**Rat bronchoalveolar lavage fluid 90 days after inhalation of NM-401 multi-walled carbon nanotubes at 1.5 mg/m3 versus unexposed controls**

Female Sprague Dawley rats inhaled NM-401 multi-walled carbon nanotubes at 1.5 mg/m3 for four weeks, and airway lining fluid was recovered by lavage three months after exposure stopped, alongside fluid from unexposed rats of the same age. NM-401 is a long, rigid-type nanotube that persists in lung tissue.

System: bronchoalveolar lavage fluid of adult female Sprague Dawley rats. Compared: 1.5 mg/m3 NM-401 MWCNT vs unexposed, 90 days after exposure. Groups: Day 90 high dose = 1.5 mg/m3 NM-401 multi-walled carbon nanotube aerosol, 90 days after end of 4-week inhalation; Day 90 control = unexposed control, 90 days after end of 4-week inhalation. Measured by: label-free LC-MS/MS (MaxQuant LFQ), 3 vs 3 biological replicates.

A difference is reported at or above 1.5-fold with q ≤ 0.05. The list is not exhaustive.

Of 1002 proteins compared, 1 was higher and none lower in “Day 90 high dose” than in “Day 90 control”.

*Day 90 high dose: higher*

| Gene | Fold |
| --- | --- |
| Chi3l1 | 3.7-fold |

Chitinase-3-like protein 1 (YKL-40) is secreted by activated macrophages and epithelial cells in chronic lung inflammation and fibrosis. In this study it is also raised in high-dose animals at the other time points.